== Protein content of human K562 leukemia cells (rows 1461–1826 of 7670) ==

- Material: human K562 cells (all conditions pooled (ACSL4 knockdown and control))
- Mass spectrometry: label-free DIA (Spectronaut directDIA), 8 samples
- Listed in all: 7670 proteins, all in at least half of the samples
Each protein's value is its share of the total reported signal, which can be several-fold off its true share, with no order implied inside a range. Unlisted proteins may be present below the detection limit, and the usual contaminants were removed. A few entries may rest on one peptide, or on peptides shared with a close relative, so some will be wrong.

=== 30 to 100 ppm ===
AARS2 (Alanine--tRNA ligase, mitochondrial) [Q5JTZ9]; ABCF3 (ATP-binding cassette sub-family F member 3) [Q9NUQ8]; ACBD3 (Golgi resident protein GCP60) [Q9H3P7]; ACO1 (Cytoplasmic aconitate hydratase) [P21399]; ACOT9 (Acyl-coenzyme A thioesterase 9, mitochondrial) [Q9Y305]; ACYP1 (Acylphosphatase-1) [P07311]; ADISSP (Adipose-secreted signaling protein) [Q9GZN8]; ADK (Adenosine kinase) [P55263]; AFG2A (ATPase family gene 2 protein homolog A) [Q8NB90]; AK4 (Adenylate kinase 4, mitochondrial) [P27144]; AK6 (Adenylate kinase isoenzyme 6) [Q9Y3D8].
ALCAM (CD166 antigen) [Q13740]; ALDH1A2 (Retinal dehydrogenase 2) [O94788]; ALG9 (Alpha-1,2-mannosyltransferase ALG9) [Q9H6U8]; ANAPC1 (Anaphase-promoting complex subunit 1) [Q9H1A4]; AP1M1 (AP-1 complex subunit mu-1) [Q9BXS5]; AP3D1 (AP-3 complex subunit delta-1) [O14617]; AP3S1 (AP-3 complex subunit sigma-1) [Q92572]; ARF5 (ADP-ribosylation factor 5) [P84085]; ARF6 (ADP-ribosylation factor 6) [P62330]; ARFGAP2 (ADP-ribosylation factor GTPase-activating protein 2) [Q8N6H7]; ARGLU1 (Arginine and glutamate-rich protein 1) [Q9NWB6].
ARHGAP18 (Rho GTPase-activating protein 18) [Q8N392]; ARL2 (ADP-ribosylation factor-like protein 2) [P36404]; ASAH1 (Acid ceramidase) [Q13510]; ASF1B (Histone chaperone ASF1B) [Q9NVP2]; ATP6V0A1 (V-type proton ATPase 116 kDa subunit a 1) [Q93050]; ATP6V1E1 (V-type proton ATPase subunit E 1) [P36543]; ATXN10 (Ataxin-10) [Q9UBB4]; ATXN7L3B (Ataxin-7-like protein 3B) [Q96GX2]; BAG6 (Large proline-rich protein BAG6) [P46379]; BRIX1 (Ribosome biogenesis protein BRX1 homolog) [Q8TDN6]; CBR3 (Carbonyl reductase [NADPH] 3) [O75828].
CBX5 (Chromobox protein homolog 5) [P45973]; CCDC47 (PAT complex subunit CCDC47) [Q96A33]; CDCA8 (Borealin) [Q53HL2]; CDK10 (Cyclin-dependent kinase 10) [Q15131]; CDK5 (Cyclin-dependent kinase 5) [Q00535]; CEBPZ (CCAAT/enhancer-binding protein zeta) [Q03701]; CEPT1 (Choline/ethanolaminephosphotransferase 1) [Q9Y6K0]; CFAP20 (Cilia- and flagella-associated protein 20) [Q9Y6A4]; CHD1 (Chromodomain-helicase-DNA-binding protein 1) [O14646]; CHERP (Calcium homeostasis endoplasmic reticulum protein) [Q8IWX8]; CHORDC1 (Cysteine and histidine-rich domain-containing protein 1) [Q9UHD1].
CISD1 (CDGSH iron-sulfur domain-containing protein 1) [Q9NZ45]; CKMT1A (Creatine kinase U-type, mitochondrial) [P12532]; CLIC2 (Chloride intracellular channel protein 2) [O15247]; CLPB (Mitochondrial disaggregase) [Q9H078]; CNP (2',3'-cyclic-nucleotide 3'-phosphodiesterase) [P09543]; COPS5 (COP9 signalosome complex subunit 5) [Q92905]; CORO1A (Coronin-1A) [P31146]; CREB1 (Cyclic AMP-responsive element-binding protein 1) [P16220]; CSTB (Cystatin-B) [P04080]; CTH (Cystathionine gamma-lyase) [P32929]; DCUN1D5 (DCN1-like protein 5) [Q9BTE7].
DDI2 (Protein DDI1 homolog 2) [Q5TDH0]; DDX24 (ATP-dependent RNA helicase DDX24) [Q9GZR7]; DDX27 (Probable ATP-dependent RNA helicase DDX27) [Q96GQ7]; DDX41 (Probable ATP-dependent RNA helicase DDX41) [Q9UJV9]; DERL1 (Derlin-1) [Q9BUN8]; DHX30 (ATP-dependent RNA helicase DHX30) [Q7L2E3]; DNAJC11 (DnaJ homolog subfamily C member 11) [Q9NVH1]; DRAP1 (Dr1-associated corepressor) [Q14919]; DRG2 (Developmentally-regulated GTP-binding protein 2) [P55039]; DSTN (Destrin) [P60981]; DUS3L (tRNA-dihydrouridine(47) synthase [NAD(P)(+)]-like) [Q96G46].
DYNC1I2 (Cytoplasmic dynein 1 intermediate chain 2) [Q13409]; ECHDC1 (Ethylmalonyl-CoA decarboxylase) [Q9NTX5]; EIF1 (Eukaryotic translation initiation factor 1) [P41567]; EIF3M (Eukaryotic translation initiation factor 3 subunit M) [Q7L2H7]; EIF4E (Eukaryotic translation initiation factor 4E) [P06730]; EIF4G3 (Eukaryotic translation initiation factor 4 gamma 3) [O43432]; ELOB (Elongin-B) [Q15370]; ELP3 (Elongator complex protein 3) [Q9H9T3]; EMC2 (ER membrane protein complex subunit 2) [Q15006]; EMD (Emerin) [P50402]; EPHB4 (Ephrin type-B receptor 4) [P54760].
ERAL1 (GTPase Era, mitochondrial) [O75616]; ERO1A (ERO1-like protein alpha) [Q96HE7]; ESYT2 (Extended synaptotagmin-2) [A0FGR8]; EXOSC1 (Exosome complex component CSL4) [Q9Y3B2]; EXOSC5 (Exosome complex component RRP46) [Q9NQT4]; EXOSC6 (Exosome complex component MTR3) [Q5RKV6]; EXOSC7 (Exosome complex component RRP42) [Q15024]; EXOSC8 (Exosome complex component RRP43) [Q96B26]; FADS1 (Acyl-CoA (8-3)-desaturase) [O60427]; FAM162A (Protein FAM162A) [Q96A26]; FAM184B (Protein FAM184B) [Q9ULE4].
FAM98A (Protein FAM98A) [Q8NCA5]; FAM98B (Protein FAM98B) [Q52LJ0]; FIP1L1 (Pre-mRNA 3'-end-processing factor FIP1) [Q6UN15]; FLAD1 (FAD synthase) [Q8NFF5]; FLII (Protein flightless-1 homolog) [Q13045]; FLOT2 (Flotillin-2) [Q14254]; FOXK1 (Forkhead box protein K1) [P85037]; GABARAPL2 (Gamma-aminobutyric acid receptor-associated protein-like 2) [P60520]; GALE (UDP-glucose 4-epimerase) [Q14376]; GALK1 (Galactokinase) [P51570]; GALK2 (N-acetylgalactosamine kinase) [Q01415].
GALNT2 (Polypeptide N-acetylgalactosaminyltransferase 2) [Q10471]; GATAD2B (Transcriptional repressor p66-beta) [Q8WXI9]; GATD3 (Glutamine amidotransferase-like class 1 domain-containing protein 3, mitochondrial) [P0DPI2]; GCLM (Glutamate--cysteine ligase regulatory subunit) [P48507]; GFUS (GDP-L-fucose synthase) [Q13630]; GGH (Gamma-glutamyl hydrolase) [Q92820]; GIGYF2 (GRB10-interacting GYF protein 2) [Q6Y7W6]; GLUL (Glutamine synthetase) [P15104]; GMPPB (Mannose-1-phosphate guanylyltransferase catalytic subunit beta) [Q9Y5P6]; GNB1 (Guanine nucleotide-binding protein G(I)/G(S)/G(T) subunit beta-1) [P62873]; GNPDA1 (Glucosamine-6-phosphate deaminase 1) [P46926].
GRSF1 (G-rich sequence factor 1) [Q12849]; GRWD1 (Glutamate-rich WD repeat-containing protein 1) [Q9BQ67]; GTF2B (Transcription initiation factor IIB) [Q00403]; HCFC2 (Host cell factor 2) [Q9Y5Z7]; HEATR1 (HEAT repeat-containing protein 1) [Q9H583]; HEXA (Beta-hexosaminidase subunit alpha) [P06865]; HEXIM1 (Protein HEXIM1) [O94992]; HMG20A (High mobility group protein 20A) [Q9NP66]; HMGN1 (Non-histone chromosomal protein HMG-14) [P05114]; HMGN2 (Non-histone chromosomal protein HMG-17) [P05204]; HSD17B12 (Very-long-chain 3-oxoacyl-CoA reductase) [Q53GQ0].
HTATIP2 (Protein HTATIP2) [Q9BUP3]; HTATSF1 (17S U2 SnRNP complex component HTATSF1) [O43719]; HTRA2 (Serine protease HTRA2, mitochondrial) [O43464]; IDI1 (Isopentenyl-diphosphate Delta-isomerase 1) [Q13907]; IMPDH1 (Inosine-5'-monophosphate dehydrogenase 1) [P20839]; INTS11 (Integrator complex subunit 11) [Q5TA45]; IQGAP2 (Ras GTPase-activating-like protein IQGAP2) [Q13576]; ISOC2 (Isochorismatase domain-containing protein 2) [Q96AB3]; IST1 (IST1 homolog) [P53990]; ITPA (Inosine triphosphate pyrophosphatase) [Q9BY32]; KDM1A (Lysine-specific histone demethylase 1A) [O60341].
KIF11 (Kinesin-like protein KIF11) [P52732]; KIF3A (Kinesin-like protein KIF3A) [Q9Y496]; KIF4A (Chromosome-associated kinesin KIF4A) [O95239]; KIFBP (KIF-binding protein) [Q96EK5]; KIFC1 (Kinesin-like protein KIFC1) [Q9BW19]; KPNA6 (Importin subunit alpha-7) [O60684]; KYAT3 (Kynurenine--oxoglutarate transaminase 3) [Q6YP21]; LARP4B (La-related protein 4B) [Q92615]; LARS2 (Leucine--tRNA ligase, mitochondrial) [Q15031]; LDAH (Lipid droplet-associated hydrolase) [Q9H6V9]; LDHC (L-lactate dehydrogenase C chain) [P07864].
LETM1 (Mitochondrial proton/calcium exchanger protein) [O95202]; LIG1 (DNA ligase 1) [P18858]; LRBA (Lipopolysaccharide-responsive and beige-like anchor protein) [P50851]; LSM12 (Protein LSM12) [Q3MHD2]; LSM8 (U6 snRNA-associated Sm-like protein LSm8) [O95777]; LTV1 (Protein LTV1 homolog) [Q96GA3]; LYRM7 (Complex III assembly factor LYRM7) [Q5U5X0]; MACF1 (Microtubule-actin cross-linking factor 1, isoforms 1/2/3/4/5) [Q9UPN3]; MAP2K4 (Dual specificity mitogen-activated protein kinase kinase 4) [P45985]; MCCC2 (Methylcrotonoyl-CoA carboxylase beta chain, mitochondrial) [Q9HCC0]; MDN1 (Midasin) [Q9NU22].
MESD (LRP chaperone MESD) [Q14696]; METTL1 (tRNA (guanine-N(7)-)-methyltransferase) [Q9UBP6]; MGST3 (Glutathione S-transferase 3, mitochondrial) [O14880]; MLEC (Malectin) [Q14165]; MMS19 (MMS19 nucleotide excision repair protein homolog) [Q96T76]; MMUT (Methylmalonyl-CoA mutase, mitochondrial) [P22033]; MPG (DNA-3-methyladenine glycosylase) [P29372]; MPST (3-mercaptopyruvate sulfurtransferase) [P25325]; MRE11 (Double-strand break repair protein MRE11) [P49959]; MRI1 (Methylthioribose-1-phosphate isomerase) [Q9BV20]; MRPL45 (Large ribosomal subunit protein mL45) [Q9BRJ2].
MRPS16 (Small ribosomal subunit protein bS16m) [Q9Y3D3]; MRPS22 (Small ribosomal subunit protein mS22) [P82650]; MRRF (Ribosome-recycling factor, mitochondrial) [Q96E11]; MYO15A (Unconventional myosin-XV) [Q9UKN7]; NAA25 (N-alpha-acetyltransferase 25, NatB auxiliary subunit) [Q14CX7]; NCAPG (Condensin complex subunit 3) [Q9BPX3]; NCAPH (Condensin complex subunit 2) [Q15003]; NCLN (BOS complex subunit NCLN) [Q969V3]; NCSTN (Nicastrin) [Q92542]; NDUFA4 (Cytochrome c oxidase subunit NDUFA4) [O00483]; NDUFB10 (NADH dehydrogenase [ubiquinone] 1 beta subcomplex subunit 10) [O96000].
NDUFB3 (NADH dehydrogenase [ubiquinone] 1 beta subcomplex subunit 3) [O43676]; NDUFB4 (NADH dehydrogenase [ubiquinone] 1 beta subcomplex subunit 4) [O95168]; NDUFB9 (NADH dehydrogenase [ubiquinone] 1 beta subcomplex subunit 9) [Q9Y6M9]; NDUFS5 (NADH dehydrogenase [ubiquinone] iron-sulfur protein 5) [O43920]; NDUFS7 (NADH dehydrogenase [ubiquinone] iron-sulfur protein 7, mitochondrial) [O75251]; NECAP2 (Adaptin ear-binding coat-associated protein 2) [Q9NVZ3]; NEMF (Ribosome quality control complex subunit NEMF) [O60524]; NGDN (Neuroguidin) [Q8NEJ9]; NIPSNAP3A (Protein NipSnap homolog 3A) [Q9UFN0]; NLE1 (Notchless protein homolog 1) [Q9NVX2]; NLN (Neurolysin, mitochondrial) [Q9BYT8].
NLRP13 (NACHT, LRR and PYD domains-containing protein 13) [Q86W25]; NMD3 (60S ribosomal export protein NMD3) [Q96D46]; NOB1 (RNA-binding protein NOB1) [Q9ULX3]; NOC2L (Nucleolar complex protein 2 homolog) [Q9Y3T9]; NOC3L (Nucleolar complex protein 3 homolog) [Q8WTT2]; NOC4L (Nucleolar complex protein 4 homolog) [Q9BVI4]; NOP16 (Nucleolar protein 16) [Q9Y3C1]; NSUN4 (5-cytosine rRNA methyltransferase NSUN4) [Q96CB9]; NSUN5 (28S rRNA (cytosine-C(5))-methyltransferase) [Q96P11]; NTPCR (Cancer-related nucleoside-triphosphatase) [Q9BSD7]; NUDCD2 (NudC domain-containing protein 2) [Q8WVJ2].
NUDT3 (Diphosphoinositol polyphosphate phosphohydrolase 1) [O95989]; NUP155 (Nuclear pore complex protein Nup155) [O75694]; NUP50 (Nuclear pore complex protein Nup50) [Q9UKX7]; NUP88 (Nuclear pore complex protein Nup88) [Q99567]; NUP98 (Nuclear pore complex protein Nup98-Nup96) [P52948]; NXF1 (Nuclear RNA export factor 1) [Q9UBU9]; OCIAD1 (OCIA domain-containing protein 1) [Q9NX40]; OGA (Protein O-GlcNAcase) [O60502]; ORC2 (Origin recognition complex subunit 2) [Q13416]; OSTC (Oligosaccharyltransferase complex subunit OSTC) [Q9NRP0]; OXA1L (Mitochondrial inner membrane protein OXA1L) [Q15070].
PAAF1 (Proteasomal ATPase-associated factor 1) [Q9BRP4]; PAFAH1B2 (Platelet-activating factor acetylhydrolase IB subunit alpha2) [P68402]; PDCD11 (Protein RRP5 homolog) [Q14690]; PDCD6 (Programmed cell death protein 6) [O75340]; PDE12 (2',5'-phosphodiesterase 12) [Q6L8Q7]; PDLIM7 (PDZ and LIM domain protein 7) [Q9NR12]; PDXP (Chronophin) [Q96GD0]; PFKL (ATP-dependent 6-phosphofructokinase, liver type) [P17858]; PFKP (ATP-dependent 6-phosphofructokinase, platelet type) [Q01813]; PGLS (6-phosphogluconolactonase) [O95336]; PGM3 (Phosphoacetylglucosamine mutase) [O95394].
PHF5A (PHD finger-like domain-containing protein 5A) [Q7RTV0]; PHF6 (PHD finger protein 6) [Q8IWS0]; PIP4K2A (Phosphatidylinositol 5-phosphate 4-kinase type-2 alpha) [P48426]; PIP4K2C (Phosphatidylinositol 5-phosphate 4-kinase type-2 gamma) [Q8TBX8]; PLEC (Plectin) [Q15149]; PLPBP (Pyridoxal phosphate homeostasis protein) [O94903]; PML (Protein PML) [P29590]; PMM2 (Phosphomannomutase 2) [O15305]; POLD1 (DNA polymerase delta catalytic subunit) [P28340]; POLDIP2 (Polymerase delta-interacting protein 2) [Q9Y2S7]; POLDIP3 (Polymerase delta-interacting protein 3) [Q9BY77].
POLR1E (DNA-directed RNA polymerase I subunit RPA49) [Q9GZS1]; POLR2A (DNA-directed RNA polymerase II subunit RPB1) [P24928]; POLR2K (DNA-directed RNA polymerases I, II, and III subunit RPABC4) [P53803]; POLR3B (DNA-directed RNA polymerase III subunit RPC2) [Q9NW08]; POP1 (Ribonucleases P/MRP protein subunit POP1) [Q99575]; PPIG (Peptidyl-prolyl cis-trans isomerase G) [Q13427]; PPIL2 (RING-type E3 ubiquitin-protein ligase PPIL2) [Q13356]; PPP1R8 (Nuclear inhibitor of protein phosphatase 1) [Q12972]; PPP4C (Serine/threonine-protein phosphatase 4 catalytic subunit) [P60510]; PPP5C (Serine/threonine-protein phosphatase 5) [P53041]; PPT1 (Palmitoyl-protein thioesterase 1) [P50897].
PRIM1 (DNA primase small subunit) [P49642]; PRKCB (Protein kinase C beta type) [P05771]; PRMT3 (Protein arginine N-methyltransferase 3) [O60678]; PRPF38A (Pre-mRNA-splicing factor 38A) [Q8NAV1]; PRPSAP1 (Phosphoribosyl pyrophosphate synthase-associated protein 1) [Q14558]; PRXL2A (Peroxiredoxin-like 2A) [Q9BRX8]; PSMD9 (26S proteasome non-ATPase regulatory subunit 9) [O00233]; PTAR1 (Protein prenyltransferase alpha subunit repeat-containing protein 1) [Q7Z6K3]; PTER (N-acetyltaurine hydrolase) [Q96BW5]; PURA (Transcriptional activator protein Pur-alpha) [Q00577]; PUS7 (Pseudouridylate synthase 7 homolog) [Q96PZ0].
PWP1 (Periodic tryptophan protein 1 homolog) [Q13610]; PYM1 (Partner of Y14 and mago) [Q9BRP8]; QPRT (Nicotinate-nucleotide pyrophosphorylase [carboxylating]) [Q15274]; RAB21 (Ras-related protein Rab-21) [Q9UL25]; RABL6 (Rab-like protein 6) [Q3YEC7]; RAP1A (Ras-related protein Rap-1A) [P62834]; RBBP5 (Retinoblastoma-binding protein 5) [Q15291]; RBBP7 (Histone-binding protein RBBP7) [Q16576]; RBM15 (RNA-binding protein 15) [Q96T37]; RBM26 (RNA-binding protein 26) [Q5T8P6]; RBM28 (RNA-binding protein 28) [Q9NW13].
RDH11 (Retinol dehydrogenase 11) [Q8TC12]; RECQL (ATP-dependent DNA helicase Q1) [P46063]; REEP6 (Receptor expression-enhancing protein 6) [Q96HR9]; RELA (Transcription factor p65) [Q04206]; RENBP (N-acylglucosamine 2-epimerase) [P51606]; RER1 (Protein RER1) [O15258]; RFC3 (Replication factor C subunit 3) [P40938]; RFC5 (Replication factor C subunit 5) [P40937]; RIC8A (Chaperone Ric-8A) [Q9NPQ8]; RIOK3 (Serine/threonine-protein kinase RIO3) [O14730]; RNPS1 (RNA-binding protein with serine-rich domain 1) [Q15287].
RPLP1 (Large ribosomal subunit protein P1) [P05386]; RPS6KA3 (Ribosomal protein S6 kinase alpha-3) [P51812]; RRP1 (Ribosomal RNA processing protein 1 homolog A) [P56182]; RRP8 (Ribosomal RNA-processing protein 8) [O43159]; RRP9 (U3 small nucleolar RNA-interacting protein 2) [O43818]; RTF1 (RNA polymerase-associated protein RTF1 homolog) [Q92541]; RTRAF (RNA transcription, translation and transport factor protein) [Q9Y224]; SBNO1 (Protein strawberry notch homolog 1) [A3KN83]; SDSL (Serine dehydratase-like) [Q96GA7]; SEC61G (Protein transport protein Sec61 subunit gamma) [P60059]; SEC63 (Translocation protein SEC63 homolog) [Q9UGP8].
SEH1L (Nucleoporin SEH1) [Q96EE3]; SEPHS1 (Selenide, water dikinase 1) [P49903]; SF3B4 (Splicing factor 3B subunit 4) [Q15427]; SH3GL1 (Endophilin-A2) [Q99961]; SLC25A10 (Mitochondrial dicarboxylate carrier) [Q9UBX3]; SLC25A12 (Electrogenic aspartate/glutamate antiporter SLC25A12, mitochondrial) [O75746]; SLC25A20 (Mitochondrial carnitine/acylcarnitine carrier protein) [O43772]; SLC2A3 (Solute carrier family 2, facilitated glucose transporter member 3) [P11169]; SLX9 (Ribosome biogenesis protein SLX9 homolog) [Q9NSI2]; SMAP2 (Stromal membrane-associated protein 2) [Q8WU79]; SMCHD1 (Structural maintenance of chromosomes flexible hinge domain-containing protein 1) [A6NHR9].
SMU1 (WD40 repeat-containing protein SMU1) [Q2TAY7]; SNX2 (Sorting nexin-2) [O60749]; SNX9 (Sorting nexin-9) [Q9Y5X1]; SPAG9 (C-Jun-amino-terminal kinase-interacting protein 4) [O60271]; SPCS3 (Signal peptidase complex subunit 3) [P61009]; SPR (Sepiapterin reductase) [P35270]; SRP9 (Signal recognition particle 9 kDa protein) [P49458]; SRPK1 (SRSF protein kinase 1) [Q96SB4]; SRPRA (Signal recognition particle receptor subunit alpha) [P08240]; STAP1 (Signal-transducing adaptor protein 1) [Q9ULZ2]; STAT1 (Signal transducer and activator of transcription 1-alpha/beta) [P42224].
STAU1 (Double-stranded RNA-binding protein Staufen homolog 1) [O95793]; STK24 (Serine/threonine-protein kinase 24) [Q9Y6E0]; STX7 (Syntaxin-7) [O15400]; STXBP2 (Syntaxin-binding protein 2) [Q15833]; SUCLA2 (Succinate--CoA ligase [ADP-forming] subunit beta, mitochondrial) [Q9P2R7]; SUCLG2 (Succinate--CoA ligase [GDP-forming] subunit beta, mitochondrial) [Q96I99]; SUPT6H (Transcription elongation factor SPT6) [Q7KZ85]; TAMM41 (Phosphatidate cytidylyltransferase, mitochondrial) [Q96BW9]; TBCC (Tubulin-specific chaperone C) [Q15814]; TBCD (Tubulin-specific chaperone D) [Q9BTW9]; TBCE (Tubulin-specific chaperone E) [Q15813].
TBL2 (Transducin beta-like protein 2) [Q9Y4P3]; TBL3 (Transducin beta-like protein 3) [Q12788]; TCEA1 (Transcription elongation factor A protein 1) [P23193]; TFG (Protein TFG) [Q92734]; THOC1 (THO complex subunit 1) [Q96FV9]; TIMELESS (Protein timeless homolog) [Q9UNS1]; TM9SF2 (Transmembrane 9 superfamily member 2) [Q99805]; TM9SF3 (Transmembrane 9 superfamily member 3) [Q9HD45]; TM9SF4 (Transmembrane 9 superfamily member 4) [Q92544]; TMED10 (Transmembrane emp24 domain-containing protein 10) [P49755]; TMEM109 (Voltage-gated monoatomic cation channel TMEM109) [Q9BVC6].
TMEM214 (Transmembrane protein 214) [Q6NUQ4]; TOMM34 (Mitochondrial import receptor subunit TOM34) [Q15785]; TPD52L2 (Tumor protein D54) [O43399]; TPMT (Thiopurine S-methyltransferase) [P51580]; TRAPPC1 (Trafficking protein particle complex subunit 1) [Q9Y5R8]; TRAPPC4 (Trafficking protein particle complex subunit 4) [Q9Y296]; TRAPPC5 (Trafficking protein particle complex subunit 5) [Q8IUR0]; TRIM11 (E3 ubiquitin-protein ligase TRIM11) [Q96F44]; TRMT1 (tRNA (guanine(26)-N(2))-dimethyltransferase) [Q9NXH9]; TSFM (Elongation factor Ts, mitochondrial) [P43897]; TSNAX (Translin-associated protein X) [Q99598].
TTC4 (Tetratricopeptide repeat protein 4) [O95801]; TTN (Titin) [Q8WZ42]; TUBA4A (Tubulin alpha-4A chain) [P68366]; UBTF (Nucleolar transcription factor 1) [P17480]; UNC45A (Protein unc-45 homolog A) [Q9H3U1]; UPF3B (Regulator of nonsense transcripts 3B) [Q9BZI7]; UQCRQ (Cytochrome b-c1 complex subunit 8) [O14949]; USP47 (Ubiquitin carboxyl-terminal hydrolase 47) [Q96K76]; UTP14A (U3 small nucleolar RNA-associated protein 14 homolog A) [Q9BVJ6]; VPS26A (Vacuolar protein sorting-associated protein 26A) [O75436]; VPS26B (Vacuolar protein sorting-associated protein 26B) [Q4G0F5].
WDR33 (pre-mRNA 3' end processing protein WDR33) [Q9C0J8]; WRNIP1 (ATPase WRNIP1) [Q96S55]; XRCC1 (DNA repair protein XRCC1) [P18887]; XRN2 (5'-3' exoribonuclease 2) [Q9H0D6]; YME1L1 (ATP-dependent zinc metalloprotease YME1L1) [Q96TA2]; YRDC (Threonylcarbamoyl-AMP synthase) [Q86U90]; YTHDF2 (YTH domain-containing family protein 2) [Q9Y5A9]; YY1 (Transcriptional repressor protein YY1) [P25490]; ZC3H18 (Zinc finger CCCH domain-containing protein 18) [Q86VM9]; ZNF593 (Zinc finger protein 593) [O00488]; ZNF598 (E3 ubiquitin-protein ligase ZNF598) [Q86UK7].
ZRANB2 (Zinc finger Ran-binding domain-containing protein 2) [O95218]; ZWILCH (Protein zwilch homolog) [Q9H900]; ZYX (Zyxin) [Q15942].